**Oryza sativa Os05g0474600 (Aldose reductase)**

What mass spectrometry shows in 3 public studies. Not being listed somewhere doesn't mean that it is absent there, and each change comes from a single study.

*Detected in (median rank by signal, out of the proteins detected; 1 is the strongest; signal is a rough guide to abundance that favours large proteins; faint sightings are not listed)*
  seed | rank 580 of 6000 (1 study)
  leaf | rank 3600 of 6200 (1 study)

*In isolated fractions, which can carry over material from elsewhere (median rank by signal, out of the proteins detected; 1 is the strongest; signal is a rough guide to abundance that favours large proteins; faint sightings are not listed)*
  mature grain, starch granules | rank 300 of 1200 (1 study)

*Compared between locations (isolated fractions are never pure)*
  seed vs leaf [Oryza sativa]: 200x higher (n=3)